Liver proteome of one-year-old Fbxl4 knockout mice compared with wild-type mice

FBXL4 is a mitochondrial F-box protein, and mutations in it cause an encephalopathy with mtDNA depletion and failing oxidative phosphorylation. This study found that loss of FBXL4 increases removal of whole mitochondria by lysosomes, so the depletion reflects fewer mitochondria rather than a specific defect in mtDNA maintenance. Mice lacking Fbxl4 mostly die around birth, but the few survivors appear normal until 8–12 months of age and then develop signs of mitochondrial dysfunction. Whole liver from one-year-old knockout and wild-type mice was compared by isobaric tag (TMT) mass spectrometry.

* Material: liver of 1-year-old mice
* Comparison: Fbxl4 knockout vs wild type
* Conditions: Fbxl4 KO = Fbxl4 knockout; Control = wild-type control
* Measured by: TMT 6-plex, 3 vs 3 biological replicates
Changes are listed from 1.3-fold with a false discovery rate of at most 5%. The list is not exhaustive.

Of 1136 proteins tested, 22 were higher and 54 lower in “Fbxl4 KO” than in “Control”.

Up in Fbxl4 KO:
Fabp5 (Fatty acid-binding protein 5) [Q05816]: 2-fold, 3/3 agree; Hspb1 (Heat shock protein beta-1) [P14602]: 1.9-fold, 3/3 agree; Psap (Sulfated glycoprotein 1) [K3W4L3]: 1.9-fold, 3/3 agree; Rpl27 (Large ribosomal subunit protein eL27) [P61358]: 1.8-fold, 3/3 agree; Ctsc (Dipeptidyl peptidase 1) [P97821]: 1.8-fold, 3/3 agree; Vim (Vimentin) [P20152]: 1.7-fold, 3/3 agree; Lgmn (Legumain) [O89017]: 1.7-fold, 3/3 agree; Ftl1 (Ferritin) [Q9CPX4]: 1.7-fold, 3/3 agree; Fth1 (Ferritin heavy chain) [P09528]: 1.6-fold, 3/3 agree; Lgals3 (Galectin-3) [P16110]: 1.6-fold, 3/3 agree; Mapt (Microtubule-associated protein tau) [A2A5Y6]: 1.6-fold, 3/3 agree; Rpl7 (Large ribosomal subunit protein uL30) [P14148]: 1.5-fold, 3/3 agree; Ctsb (Cathepsin B) [P10605]: 1.5-fold, 3/3 agree; Mtap (S-methyl-5'-thioadenosine phosphorylase) [Q9CQ65]: 1.5-fold, 3/3 agree; Rps6 (Small ribosomal subunit protein eS6) [P62754]: 1.5-fold, 3/3 agree; Qprt (Nicotinate-nucleotide pyrophosphorylase [carboxylating]) [Q91X91]: 1.5-fold, 3/3 agree.
Dpp7 (Dipeptidyl peptidase 2) [Q9ET22]: 1.5-fold, 3/3 agree; Tpp1 (Tripeptidyl-peptidase 1) [O89023]: 1.4-fold, 3/3 agree; Cpped1 (Serine/threonine-protein phosphatase CPPED1) [Q8BFS6]: 1.4-fold, 3/3 agree; Cct6a (T-complex protein 1 subunit zeta) [E9QPA6]: 1.4-fold, 3/3 agree; Urad (2-oxo-4-hydroxy-4-carboxy-5-ureidoimidazoline decarboxylase) [Q283N4]: 1.3-fold, 3/3 agree; Lgals9 (Galectin-9) [G3X9T7]: 1.3-fold, 3/3 agree.

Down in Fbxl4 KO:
Atp5f1d (ATP synthase F(1) complex subunit delta, mitochondrial) [Q9D3D9]: 2.2-fold, 3/3 agree; Cpt2 (Carnitine O-palmitoyltransferase 2, mitochondrial) [P52825]: 2-fold, 3/3 agree; Hoga1 (4-hydroxy-2-oxoglutarate aldolase, mitochondrial) [Q9DCU9]: 2-fold, 3/3 agree; Ca5a (Carbonic anhydrase 5A, mitochondrial) [P23589]: 1.9-fold, 3/3 agree; Acat1 (Acetyl-CoA acetyltransferase, mitochondrial) [Q8QZT1]: 1.9-fold, 3/3 agree; Hmgcl (Hydroxymethylglutaryl-CoA lyase, mitochondrial) [P38060]: 1.8-fold, 3/3 agree; Ndufs4 (NADH dehydrogenase [ubiquinone] iron-sulfur protein 4, mitochondrial) [Q9CXZ1]: 1.8-fold, 3/3 agree; C1qbp (Complement component 1 Q subcomponent-binding protein, mitochondrial) [Q8R5L1]: 1.8-fold, 3/3 agree; Tfam (Transcription factor A, mitochondrial) [P40630]: 1.8-fold, 3/3 agree; Suox (Sulfite oxidase, mitochondrial) [Q8R086]: 1.8-fold, 3/3 agree; Uqcrq (Cytochrome b-c1 complex subunit 8) [Q9CQ69]: 1.7-fold, 3/3 agree; Hspe1 (10 kDa heat shock protein, mitochondrial) [Q64433]: 1.7-fold, 3/3 agree.
Sardh (Sarcosine dehydrogenase, mitochondrial) [Q99LB7]: 1.7-fold, 3/3 agree; Prdx3 (Thioredoxin-dependent peroxide reductase, mitochondrial) [P20108]: 1.7-fold, 3/3 agree; Hibch (3-hydroxyisobutyryl-CoA hydrolase, mitochondrial) [Q8QZS1]: 1.7-fold, 3/3 agree; Acads (Short-chain specific acyl-CoA dehydrogenase, mitochondrial) [Q07417]: 1.7-fold, 3/3 agree; Nipsnap1 (Protein NipSnap homolog 1) [O55125]: 1.7-fold, 3/3 agree; Acsm1 (Acyl-coenzyme A synthetase ACSM1, mitochondrial) [Q91VA0]: 1.7-fold, 3/3 agree; Suclg2 (Succinate--CoA ligase [GDP-forming] subunit beta, mitochondrial) [Q9Z2I8]: 1.7-fold, 3/3 agree; Bphl (Serine hydrolase BPHL) [Q8R164]: 1.7-fold, 3/3 agree; Lyrm4 (LYR motif-containing protein 4) [Q8K215]: 1.6-fold, 3/3 agree; Nipsnap3b (Protein NipSnap homolog 3B) [Q9CQE1]: 1.6-fold, 3/3 agree; Hspd1 (60 kDa heat shock protein, mitochondrial) [P63038]: 1.6-fold, 3/3 agree; Cox5a (Cytochrome c oxidase subunit 5A, mitochondrial) [P12787]: 1.6-fold, 3/3 agree.
Pdha1 (Pyruvate dehydrogenase E1 component subunit alpha, somatic form, mitochondrial) [P35486]: 1.6-fold, 3/3 agree; Tufm (Elongation factor Tu, mitochondrial) [Q8BFR5]: 1.6-fold, 3/3 agree; Etfa (Electron transfer flavoprotein subunit alpha, mitochondrial) [Q99LC5]: 1.6-fold, 3/3 agree; Eci1 (Enoyl-CoA delta isomerase 1, mitochondrial) [P42125]: 1.6-fold, 3/3 agree; Gm4952 (Glycine N-acyltransferase-like protein) [Q5FW57]: 1.5-fold, 3/3 agree; Mrps31 (Small ribosomal subunit protein mS31) [Q61733]: 1.5-fold, 3/3 agree; Atp5pd (ATP synthase peripheral stalk subunit d, mitochondrial) [Q9DCX2]: 1.5-fold, 3/3 agree; Atp5pf (ATP synthase peripheral stalk subunit F6, mitochondrial) [P97450]: 1.5-fold, 3/3 agree; Uqcrfs1 (Cytochrome b-c1 complex subunit Rieske, mitochondrial) [Q9CR68]: 1.5-fold, 3/3 agree; Hadh (Hydroxyacyl-coenzyme A dehydrogenase, mitochondrial) [Q61425]: 1.5-fold, 3/3 agree; Cox5b (Cytochrome c oxidase subunit 5B, mitochondrial) [P19536]: 1.5-fold, 3/3 agree; Acot1 (Acyl-coenzyme A thioesterase 1) [O55137]: 1.5-fold, 3/3 agree.
Pcx (Pyruvate carboxylase) [G5E8R3]: 1.5-fold, 3/3 agree; Mocs1 (Molybdenum cofactor biosynthesis protein 1) [Q5RKZ7]: 1.5-fold, 3/3 agree; Hsd17b8 ((3R)-3-hydroxyacyl-CoA dehydrogenase) [P50171]: 1.5-fold, 3/3 agree; Nadk2 (NAD kinase 2, mitochondrial) [Q8C5H8]: 1.5-fold, 3/3 agree; Ndufv2 (NADH dehydrogenase [ubiquinone] flavoprotein 2, mitochondrial) [Q9D6J6]: 1.5-fold, 3/3 agree; Ndufs6 (NADH dehydrogenase [ubiquinone] iron-sulfur protein 6, mitochondrial) [P52503]: 1.5-fold, 3/3 agree; Pdhx (Pyruvate dehydrogenase protein X component, mitochondrial) [Q8BKZ9]: 1.5-fold, 3/3 agree; Mix23 (Protein MIX23) [Q8R3Q6]: 1.5-fold, 3/3 agree; Mpst (3-mercaptopyruvate sulfurtransferase) [Q99J99]: 1.5-fold, 3/3 agree; Plin2 (Perilipin-2) [P43883]: 1.5-fold, 3/3 agree; Hsd17b10 (3-hydroxyacyl-CoA dehydrogenase type-2) [A2AFQ2]: 1.5-fold, 3/3 agree; Pdhb (Pyruvate dehydrogenase E1 component subunit beta, mitochondrial) [Q9D051]: 1.4-fold, 3/3 agree.
Gatd3 (Glutamine amidotransferase-like class 1 domain-containing protein 3, mitochondrial) [Q9D172]: 1.4-fold, 3/3 agree; Ak2 (Adenylate kinase 2, mitochondrial) [Q9WTP6]: 1.4-fold, 3/3 agree; Fxn (Frataxin, mitochondrial) [O35943]: 1.4-fold, 3/3 agree; Cox6b1 (Cytochrome c oxidase subunit 6B1) [P56391]: 1.4-fold, 3/3 agree; Pcbd2 (Pterin-4-alpha-carbinolamine dehydratase 2) [Q9CZL5]: 1.4-fold, 3/3 agree; Scrn3 (Secernin-3) [Q3TMH2]: 1.3-fold, 3/3 agree.

Many of the decreased proteins are mitochondrial, from many pathways. They include oxidative phosphorylation subunits (Ndufs4, Uqcrq, Cox5a, Atp5f1d), fatty acid oxidation enzymes (Cpt2, Acads, Hadh, Eci1), the chaperones Hspd1 and Hspe1, and the mtDNA packaging factor Tfam. This points to less mitochondrial mass overall rather than loss of one pathway. Among the increased proteins are lysosomal hydrolases (cathepsins B and C, legumain, prosaposin, Tpp1, Dpp7), together with ferritin and proteins often linked to macrophages or tissue stress, such as galectin-3, vimentin and Hspb1.